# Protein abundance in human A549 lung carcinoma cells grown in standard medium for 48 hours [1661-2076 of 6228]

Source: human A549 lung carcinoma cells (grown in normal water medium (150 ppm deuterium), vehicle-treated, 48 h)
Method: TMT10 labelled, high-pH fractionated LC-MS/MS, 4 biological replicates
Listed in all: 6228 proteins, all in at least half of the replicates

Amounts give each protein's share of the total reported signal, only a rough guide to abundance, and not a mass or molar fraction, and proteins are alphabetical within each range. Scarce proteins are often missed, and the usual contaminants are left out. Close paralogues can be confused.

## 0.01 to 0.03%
AAMP (Angio-associated migratory cell protein); AARSD1 (Alanyl-tRNA editing protein Aarsd1); AATF (Protein AATF); ABCC3 (ATP-binding cassette sub-family C member 3); ACP1 (Low molecular weight phosphotyrosine protein phosphatase); ACSL4 (Long-chain-fatty-acid--CoA ligase 4); ACTL6A (Actin-like protein 6A); ADD2 (Beta-adducin); ADRM1 (Proteasomal ubiquitin receptor ADRM1); AGPAT5 (1-acyl-sn-glycerol-3-phosphate acyltransferase epsilon); AGRN (Agrin); AKAP8 (A-kinase anchor protein 8); ALDH4A1 (Delta-1-pyrroline-5-carboxylate dehydrogenase, mitochondrial); ANAPC1 (Anaphase-promoting complex subunit 1); ANKHD1 (Ankyrin repeat and KH domain-containing protein 1); ANKLE2 (Ankyrin repeat and LEM domain-containing protein 2); ANP32B (Acidic leucine-rich nuclear phosphoprotein 32 family member B); ANP32E (Acidic leucine-rich nuclear phosphoprotein 32 family member E); ANPEP (Aminopeptidase N); AP1M1 (AP-1 complex subunit mu-1); AP2A2 (AP-2 complex subunit alpha-2); APPL1 (DCC-interacting protein 13-alpha); APRT (Adenine phosphoribosyltransferase); ARFGAP2 (ADP-ribosylation factor GTPase-activating protein 2); ARFGEF2 (Brefeldin A-inhibited guanine nucleotide-exchange protein 2); ARFIP1 (Arfaptin-1).
ARHGAP12 (Rho GTPase-activating protein 12); ARID1A (AT-rich interactive domain-containing protein 1A); ARIH1 (E3 ubiquitin-protein ligase ARIH1); ARL6IP5 (PRA1 family protein 3); ARPC3 (Actin-related protein 2/3 complex subunit 3); ATL2 (Atlastin-2); ATP13A1 (Endoplasmic reticulum transmembrane helix translocase); ATP5PF (ATP synthase peripheral stalk subunit F6, mitochondrial); AUP1 (Lipid droplet-regulating VLDL assembly factor AUP1); BAG3 (BAG family molecular chaperone regulator 3); BAIAP2 (BAR/IMD domain-containing adapter protein 2); BANF1 (Barrier-to-autointegration factor); BICD2 (Protein bicaudal D homolog 2); BLMH (Bleomycin hydrolase); BPNT1 (3'(2'),5'-bisphosphate nucleotidase 1); BPTF (Nucleosome-remodeling factor subunit BPTF); BROX (BRO1 domain-containing protein BROX); C9orf78 (Splicing factor C9orf78); CADM1 (Cell adhesion molecule 1); CALM1 (Calmodulin); CAMK2D (Calcium/calmodulin-dependent protein kinase type II subunit delta); CAP2 (Adenylyl cyclase-associated protein 2); CARM1 (Histone-arginine methyltransferase CARM1); CASP8 (Caspase-8); CBX1 (Chromobox protein homolog 1); CCDC137 (Coiled-coil domain-containing protein 137).
CCDC22 (Coiled-coil domain-containing protein 22); CCDC25 (Coiled-coil domain-containing protein 25); CCNB1 (G2/mitotic-specific cyclin-B1); CCS (Copper chaperone for superoxide dismutase); CD59 (CD59 glycoprotein); CD9 (CD9 antigen); CDH2 (Cadherin-2); CHD1 (Chromodomain-helicase-DNA-binding protein 1); CHD1L (Chromodomain-helicase-DNA-binding protein 1-like); CHERP (Calcium homeostasis endoplasmic reticulum protein); CHMP2A (Charged multivesicular body protein 2a); CIAO1 (Probable cytosolic iron-sulfur protein assembly protein CIAO1); CIP2A (Protein CIP2A); CLNS1A (Methylosome subunit pICln); CLPB (Mitochondrial disaggregase); CLPTM1 (Putative lipid scramblase CLPTM1); CLPTM1L (Lipid scramblase CLPTM1L); CMBL (Carboxymethylenebutenolidase homolog); CMPK1 (UMP-CMP kinase); CNPY2 (Protein canopy homolog 2); COL5A1 (Collagen alpha-1(V) chain); COPE (Coatomer subunit epsilon); COPG2 (Coatomer subunit gamma-2); COX6B1 (Cytochrome c oxidase subunit 6B1); CPPED1 (Serine/threonine-protein phosphatase CPPED1); CPSF2 (Cleavage and polyadenylation specificity factor subunit 2).
CPSF3 (Cleavage and polyadenylation specificity factor subunit 3); CSNK2A1/CSNK2A3 (Casein kinase II subunit alpha); CSNK2B (Casein kinase II subunit beta); CSTF2T (Cleavage stimulation factor subunit 2 tau variant); CTCF (Transcriptional repressor CTCF); CTSA (Lysosomal protective protein); CUL4A (Cullin-4A); CUX1 (Homeobox protein cut-like 1); CYB5B (Cytochrome b5 type B); CYB5R3 (NADH-cytochrome b5 reductase 3); CZIB (CXXC motif containing zinc binding protein); DAP3 (Small ribosomal subunit protein mS29); DARS2 (Aspartate--tRNA ligase, mitochondrial); DAZAP1 (DAZ-associated protein 1); DCPS (m7GpppX diphosphatase); DDB2 (DNA damage-binding protein 2); DDX52 (Probable ATP-dependent RNA helicase DDX52); DDX55 (ATP-dependent RNA helicase DDX55); DDX56 (Probable ATP-dependent RNA helicase DDX56); DFFA (DNA fragmentation factor subunit alpha); DHX16 (Pre-mRNA-splicing factor ATP-dependent RNA helicase DHX16); DLAT (Dihydrolipoyllysine-residue acetyltransferase component of pyruvate dehydrogenase complex, mitochondrial); DNAAF5 (Dynein axonemal assembly factor 5); DNAJA3 (DnaJ homolog subfamily A member 3, mitochondrial); DNAJB11 (DnaJ homolog subfamily B member 11); DNAJB4 (DnaJ homolog subfamily B member 4).
DNAJC10 (DnaJ homolog subfamily C member 10); DNAJC11 (DnaJ homolog subfamily C member 11); DOCK7 (Dedicator of cytokinesis protein 7); DPM1 (Dolichol-phosphate mannosyltransferase subunit 1); DPP9 (Dipeptidyl peptidase 9); ECHDC1 (Ethylmalonyl-CoA decarboxylase); ECI2 (Enoyl-CoA delta isomerase 2); EIF2B3 (Translation initiation factor eIF2B subunit gamma); ELP1 (Elongator complex protein 1); ENSA (Alpha-endosulfine); EPN1 (Epsin-1); ERCC6L (DNA excision repair protein ERCC-6-like); ERI1 (3'-5' exoribonuclease 1); ERLIN1 (Erlin-1); ESD (S-formylglutathione hydrolase); EXOG (Nuclease EXOG, mitochondrial); EXOSC8 (Exosome complex component RRP43); FADS2 (Acyl-CoA 6-desaturase); FAM114A1 (Protein NOXP20); FAM136A (Protein FAM136A); FAM98A (Protein FAM98A); FAT1 (Protocadherin Fat 1); FECH (Ferrochelatase, mitochondrial); FLOT1 (Flotillin-1); FRG1 (Protein FRG1); FTO (Alpha-ketoglutarate-dependent dioxygenase FTO).
GAA (Lysosomal alpha-glucosidase); GATAD2B (Transcriptional repressor p66-beta); GATD3 (Glutamine amidotransferase-like class 1 domain-containing protein 3, mitochondrial); GBA1 (Lysosomal acid glucosylceramidase); GEMIN4 (Gem-associated protein 4); GIT1 (ARF GTPase-activating protein GIT1); GLDC (Glycine dehydrogenase (decarboxylating), mitochondrial); GNA13 (Guanine nucleotide-binding protein subunit alpha-13); GNE (Bifunctional UDP-N-acetylglucosamine 2-epimerase/N-acetylmannosamine kinase); GNL3L (Guanine nucleotide-binding protein-like 3-like protein); GNPDA1 (Glucosamine-6-phosphate deaminase 1); GOLGA2 (Golgin subfamily A member 2); GOLIM4 (Golgi integral membrane protein 4); GRIPAP1 (GRIP1-associated protein 1); GRSF1 (G-rich sequence factor 1); GRWD1 (Glutamate-rich WD repeat-containing protein 1); GSK3B (Glycogen synthase kinase-3 beta); GTF3C3 (General transcription factor 3C polypeptide 3); H1-0 (Histone H1.0); HAUS6 (HAUS augmin-like complex subunit 6); HCCS (Holocytochrome c-type synthase); HEXA (Beta-hexosaminidase subunit alpha); HMGA1 (High mobility group protein HMG-I/HMG-Y); HMMR (Hyaluronan mediated motility receptor); HMOX2 (Heme oxygenase 2); HNRNPH2 (Heterogeneous nuclear ribonucleoprotein H2).
HNRNPLL (Heterogeneous nuclear ribonucleoprotein L-like); HSD17B12 (Very-long-chain 3-oxoacyl-CoA reductase); INA (Alpha-internexin); IPO4 (Importin-4); ISCU (Iron-sulfur cluster assembly enzyme ISCU); ITGB4 (Integrin beta-4); ITSN2 (Intersectin-2); JMJD6 (Bifunctional arginine demethylase and lysyl-hydroxylase JMJD6); KIF21A (Kinesin-like protein KIF21A); KIFC3 (Kinesin-like protein KIFC3); KNOP1 (Lysine-rich nucleolar protein 1); KNTC1 (Kinetochore-associated protein 1); KPNA4 (Importin subunit alpha-3); LARP4B (La-related protein 4B); LRBA (Lipopolysaccharide-responsive and beige-like anchor protein); LSG1 (Large subunit GTPase 1 homolog); LSM14A (Protein LSM14 homolog A); LUC7L (Putative RNA-binding protein Luc7-like 1); LYPLA1 (Acyl-protein thioesterase 1); M6PR (Cation-dependent mannose-6-phosphate receptor); MAD1L1 (Mitotic spindle assembly checkpoint protein MAD1); MANF (Mesencephalic astrocyte-derived neurotrophic factor); MAP2K1 (Dual specificity mitogen-activated protein kinase kinase 1); MAP2K6 (Dual specificity mitogen-activated protein kinase kinase 6); MAP3K20 (Mitogen-activated protein kinase kinase kinase 20); MAP4K4 (Mitogen-activated protein kinase kinase kinase kinase 4).
MARCKSL1 (MARCKS-related protein); MAT2B (Methionine adenosyltransferase 2 subunit beta); MAVS (Mitochondrial antiviral-signaling protein); MBOAT7 (Membrane-bound acylglycerophosphatidylinositol O-acyltransferase MBOAT7); MED1 (Mediator of RNA polymerase II transcription subunit 1); MEMO1 (Protein MEMO1); MFAP1 (Microfibrillar-associated protein 1); MFGE8 (Lactadherin); MMS19 (MMS19 nucleotide excision repair protein homolog); MOGS (Mannosyl-oligosaccharide glucosidase); MORF4L2 (Mortality factor 4-like protein 2); MRC2 (C-type mannose receptor 2); MRPL1 (Large ribosomal subunit protein uL1m); MRPL3 (Large ribosomal subunit protein uL3m); MRPL38 (Large ribosomal subunit protein mL38); MRPL40 (Large ribosomal subunit protein mL40); MRPL45 (Large ribosomal subunit protein mL45); MRPL58 (Large ribosomal subunit protein mL62); MRPS15 (Small ribosomal subunit protein uS15m); MRPS2 (Small ribosomal subunit protein uS2m); MRPS35 (Small ribosomal subunit protein mS35); MRRF (Ribosome-recycling factor, mitochondrial); MTA1 (Metastasis-associated protein MTA1); MTPAP (Poly(A) RNA polymerase, mitochondrial); MTPN (Myotrophin); MYO5A (Unconventional myosin-Va).
NAA25 (N-alpha-acetyltransferase 25, NatB auxiliary subunit); NAA50 (N-alpha-acetyltransferase 50); NAGK (N-acetyl-D-glucosamine kinase); NBN (Nibrin); NCBP3 (Nuclear cap-binding protein subunit 3); NCOA5 (Nuclear receptor coactivator 5); NDUFA9 (NADH dehydrogenase [ubiquinone] 1 alpha subcomplex subunit 9, mitochondrial); NDUFAF2 (NADH dehydrogenase [ubiquinone] 1 alpha subcomplex assembly factor 2); NDUFB9 (NADH dehydrogenase [ubiquinone] 1 beta subcomplex subunit 9); NDUFV2 (NADH dehydrogenase [ubiquinone] flavoprotein 2, mitochondrial); NELFE (Negative elongation factor E); NHP2 (H/ACA ribonucleoprotein complex subunit 2); NIF3L1 (NIF3-like protein 1); NOP16 (Nucleolar protein 16); NRP1 (Neuropilin-1); NSA2 (Ribosome biogenesis protein NSA2 homolog); NT5C2 (Cytosolic purine 5'-nucleotidase); NT5E (5'-nucleotidase); NUB1 (NEDD8 ultimate buster 1); NUP188 (Nucleoporin NUP188); NUP50 (Nuclear pore complex protein Nup50); OCIAD1 (OCIA domain-containing protein 1); OSBPL8 (Oxysterol-binding protein-related protein 8); OXA1L (Mitochondrial inner membrane protein OXA1L); OXSR1 (Serine/threonine-protein kinase OSR1); P3H2 (Prolyl 3-hydroxylase 2).
PAF1 (RNA polymerase II-associated factor 1 homolog); PAFAH1B3 (Platelet-activating factor acetylhydrolase IB subunit alpha1); PALM2AKAP2 (PALM2-AKAP2 fusion protein); PALS1 (Protein PALS1); PARD3 (Partitioning defective 3 homolog); PATL1 (Protein PAT1 homolog 1); PAWR (PRKC apoptosis WT1 regulator protein); PBDC1 (Protein PBDC1); PDCL3 (Phosducin-like protein 3); PDE12 (2',5'-phosphodiesterase 12); PDXK (Pyridoxal kinase); PEA15 (Astrocytic phosphoprotein PEA-15); PFDN1 (Prefoldin subunit 1); PFKL (ATP-dependent 6-phosphofructokinase, liver type); PFN2 (Profilin-2); PIP4K2C (Phosphatidylinositol 5-phosphate 4-kinase type-2 gamma); PIR (Pirin); PLD3 (5'-3' exonuclease PLD3); PLOD1 (Procollagen-lysine,2-oxoglutarate 5-dioxygenase 1); PLOD3 (Multifunctional procollagen lysine hydroxylase and glycosyltransferase LH3); PLRG1 (Pleiotropic regulator 1); PLS1 (Plastin-1); PNPO (Pyridoxine-5'-phosphate oxidase); POLDIP2 (Polymerase delta-interacting protein 2); POLR1E (DNA-directed RNA polymerase I subunit RPA49); POLRMT (DNA-directed RNA polymerase, mitochondrial).
PPFIA1 (Liprin-alpha-1); PPM1B (Protein phosphatase 1B); PPP1R10 (Serine/threonine-protein phosphatase 1 regulatory subunit 10); PPP1R9B (Neurabin-2); PPP2R5E (Serine/threonine-protein phosphatase 2A 56 kDa regulatory subunit epsilon isoform); PPP4R2 (Serine/threonine-protein phosphatase 4 regulatory subunit 2); PPP6C (Serine/threonine-protein phosphatase 6 catalytic subunit); PQBP1 (Polyglutamine-binding protein 1); PRIM1 (DNA primase small subunit); PRKAA1 (5'-AMP-activated protein kinase catalytic subunit alpha-1); PRKACA (cAMP-dependent protein kinase catalytic subunit alpha); PRKAR2A (cAMP-dependent protein kinase type II-alpha regulatory subunit); PRPSAP2 (Phosphoribosyl pyrophosphate synthase-associated protein 2); PRRC1 (Protein PRRC1); PRRC2A (Protein PRRC2A); PSMA2 (Proteasome subunit alpha type-2); PSMB4 (Proteasome subunit beta type-4); PSMD7 (26S proteasome non-ATPase regulatory subunit 7); PTCD3 (Small ribosomal subunit protein mS39); PTPA (Serine/threonine-protein phosphatase 2A activator); PUS7 (Pseudouridylate synthase 7 homolog); PWP2 (Periodic tryptophan protein 2 homolog); QDPR (Dihydropteridine reductase); RAB13 (Ras-related protein Rab-13); RAB1B/RAB1C (Ras-related protein Rab-1B); RAB35 (Ras-related protein Rab-35).
RAB8A (Ras-related protein Rab-8A); RABEP1 (Rab GTPase-binding effector protein 1); RABGAP1 (Rab GTPase-activating protein 1); RAD21 (Double-strand-break repair protein rad21 homolog); RALA (Ras-related protein Ral-A); RANBP3 (Ran-binding protein 3); RAP1GDS1 (Rap1 GTPase-GDP dissociation stimulator 1); RB1 (Retinoblastoma-associated protein); RBBP6 (E3 ubiquitin-protein ligase RBBP6); RBM27 (RNA-binding protein 27); RBMS1 (RNA-binding motif, single-stranded-interacting protein 1); RBX1 (E3 ubiquitin-protein ligase RBX1); RDH11 (Retinol dehydrogenase 11); REEP5 (Receptor expression-enhancing protein 5); RETSAT (All-trans-retinol 13,14-reductase); RHEB (GTP-binding protein Rheb); RIC8A (Chaperone Ric-8A); RNMT (mRNA cap guanine-N(7) methyltransferase); ROCK1 (Rho-associated protein kinase 1); RPL38 (Large ribosomal subunit protein eL38); RPS23 (Small ribosomal subunit protein uS12); RRAS2 (Ras-related protein R-Ras2); RRP8 (Ribosomal RNA-processing protein 8); SAP18 (Histone deacetylase complex subunit SAP18); SARS2 (Serine--tRNA ligase, mitochondrial); SBNO1 (Protein strawberry notch homolog 1).
SCFD1 (Sec1 family domain-containing protein 1); SCYL1 (N-terminal kinase-like protein); SCYL2 (SCY1-like protein 2); SDF4 (45 kDa calcium-binding protein); SDHB (Succinate dehydrogenase [ubiquinone] iron-sulfur subunit, mitochondrial); SEC22B (Vesicle-trafficking protein SEC22b); SEC61A1/SEC61A2 (Protein transport protein Sec61 subunit alpha isoform 1); SEC62 (Translocation protein SEC62); SEH1L (Nucleoporin SEH1); SEPTIN10 (Septin-10); SFXN3 (Sideroflexin-3); SHMT1 (Serine hydroxymethyltransferase, cytosolic); SIRPA (Tyrosine-protein phosphatase non-receptor type substrate 1); SKIC3 (Superkiller complex protein 3); SLC12A2 (Solute carrier family 12 member 2); SLC1A5 (Neutral amino acid transporter B(0)); SLC25A11 (Mitochondrial 2-oxoglutarate/malate carrier protein); SMAD3 (Mothers against decapentaplegic homolog 3); SMARCA2 (SWI/SNF-related matrix-associated actin-dependent regulator of chromatin subfamily A member 2); SMARCE1 (SWI/SNF-related matrix-associated actin-dependent regulator of chromatin subfamily E member 1); SMC6 (Structural maintenance of chromosomes protein 6); SMNDC1 (Survival of motor neuron-related-splicing factor 30); SMTN (Smoothelin); SNRNP40 (U5 small nuclear ribonucleoprotein 40 kDa protein); SNU13 (NHP2-like protein 1); SNX27 (Sorting nexin-27).
SNX3 (Sorting nexin-3); SOD2 (Superoxide dismutase [Mn], mitochondrial); SPAG5 (Sperm-associated antigen 5); SPAST (Spastin); SPCS2 (Signal peptidase complex subunit 2); SPECC1L (Cytospin-A); SPTLC1 (Serine palmitoyltransferase 1); SRFBP1 (Serum response factor-binding protein 1); SRM (Spermidine synthase); SRP14 (Signal recognition particle 14 kDa protein); SRPK1 (SRSF protein kinase 1); SRSF10 (Serine/arginine-rich splicing factor 10); SRSF7 (Serine/arginine-rich splicing factor 7); STAU2 (Double-stranded RNA-binding protein Staufen homolog 2); STOM (Stomatin); SUMO1 (Small ubiquitin-related modifier 1); SUMO2 (Small ubiquitin-related modifier 2); TACC2 (Transforming acidic coiled-coil-containing protein 2); TANC2 (Protein TANC2); TATDN1 (Deoxyribonuclease TATDN1); TAX1BP1 (Tax1-binding protein 1); TBC1D5 (TBC1 domain family member 5); TBL1XR1 (F-box-like/WD repeat-containing protein TBL1XR1); TFB2M (Dimethyladenosine transferase 2, mitochondrial); TGFB1I1 (Transforming growth factor beta-1-induced transcript 1 protein); TGOLN2 (Trans-Golgi network integral membrane protein 2).
THADA (tRNA (32-2'-O)-methyltransferase regulator THADA); THUMPD3 (tRNA (guanine(6)-N(2))-methyltransferase THUMP3); TIMM50 (Mitochondrial import inner membrane translocase subunit TIM50); TKFC (Triokinase/FMN cyclase); TLE1 (Transducin-like enhancer protein 1); TLN2 (Talin-2); TMED10 (Transmembrane emp24 domain-containing protein 10); TMED2 (Transmembrane emp24 domain-containing protein 2); TMED4 (Transmembrane emp24 domain-containing protein 4); TMEM109 (Voltage-gated monoatomic cation channel TMEM109); TMX1 (Thioredoxin-related transmembrane protein 1); TNS1 (Tensin-1); TNS4 (Tensin-4); TOMM34 (Mitochondrial import receptor subunit TOM34); TRA2B (Transformer-2 protein homolog beta); TRIP11 (Thyroid receptor-interacting protein 11); TRIP13 (Pachytene checkpoint protein 2 homolog); TRIR (Telomerase RNA component interacting RNase); TRMT1L (tRNA (guanine(27)-N(2))-dimethyltransferase); TST (Thiosulfate sulfurtransferase); TUBB6 (Tubulin beta-6 chain); TXLNG (Gamma-taxilin); TXNDC17 (Thioredoxin domain-containing protein 17); UBAC1 (Ubiquitin-associated domain-containing protein 1); UBAP2 (Ubiquitin-associated protein 2); UBE2T (Ubiquitin-conjugating enzyme E2 T).
UBE2Z (Ubiquitin-conjugating enzyme E2 Z); UBE3A (Ubiquitin-protein ligase E3A); UBXN1 (UBX domain-containing protein 1); UQCRFS1/UQCRFS1P1 (Cytochrome b-c1 complex subunit Rieske, mitochondrial); UTP4 (U3 small nucleolar RNA-associated protein 4 homolog); VLDLR (Very low-density lipoprotein receptor); VPS29 (Vacuolar protein sorting-associated protein 29); VPS33B (Vacuolar protein sorting-associated protein 33B); VPS4A (Vacuolar protein sorting-associated protein 4A); WASF2 (Actin-binding protein WASF2); WASHC4 (WASH complex subunit 4); WDR11 (WD repeat-containing protein 11); WDR36 (WD repeat-containing protein 36); WDR46 (WD repeat-containing protein 46); XAB2 (Pre-mRNA-splicing factor SYF1); XPNPEP1 (Xaa-Pro aminopeptidase 1); XRCC1 (DNA repair protein XRCC1); YTHDC2 (3'-5' RNA helicase YTHDC2); ZC3HC1 (Zinc finger C3HC-type protein 1); ZFYVE16 (Zinc finger FYVE domain-containing protein 16); ZMPSTE24 (CAAX prenyl protease 1 homolog); ZNF185 (Zinc finger protein 185); ZNF207 (BUB3-interacting and GLEBS motif-containing protein ZNF207); ZNF512 (Zinc finger protein 512); ZNF622 (Cytoplasmic 60S subunit biogenesis factor ZNF622); ZZEF1 (Zinc finger ZZ-type and EF-hand domain-containing protein 1).